A0A287I9Q8, Uncharacterized protein, Hordeum vulgare

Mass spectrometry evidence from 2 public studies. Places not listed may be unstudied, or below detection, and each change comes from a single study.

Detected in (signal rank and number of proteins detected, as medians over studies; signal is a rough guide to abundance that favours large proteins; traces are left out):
- root; no. 1100 of 1900 (1 study)
- root tip; no. 2500 of 3900 (1 study)

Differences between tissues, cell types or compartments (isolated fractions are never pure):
- shoot vs root, untreated, in Hordeum vulgare: 1.9-fold lower (n=3)